**CD2 associated protein (CD2AP), Chlorocebus sabaeus**

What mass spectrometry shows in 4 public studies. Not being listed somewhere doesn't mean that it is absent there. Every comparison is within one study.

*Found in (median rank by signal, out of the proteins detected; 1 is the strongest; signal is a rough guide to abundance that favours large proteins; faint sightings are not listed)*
Vero E6 cells: rank 660 of 5100 (2 studies, 340 to 970)
COS-7 cells: rank 1000 of 7900 (1 study)
Vero E6 cells (Chlorocebus sabaeus with Severe acute respiratory syndrome coronavirus 2): rank 820 of 4400 (3 studies, 340 to 860)